## Gallus gallus TSNAX (Uncharacterized protein)

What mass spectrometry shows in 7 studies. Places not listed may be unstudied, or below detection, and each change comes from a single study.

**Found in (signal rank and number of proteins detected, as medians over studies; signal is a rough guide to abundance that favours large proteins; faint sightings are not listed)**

chondrogenic micromass culture  no. 1600 of 5900 (1 study)
DT40 cells  no. 1700 of 5100 (2 studies, 1400 to 1900)
midbrain  no. 2100 of 5800 (1 study)
liver  no. 3000 of 5300 (1 study)
bursa of Fabricius (Gallus gallus with Reticuloendotheliosis virus)  no. 3500 of 5600 (1 study)
brain  no. 4100 of 6300 (1 study)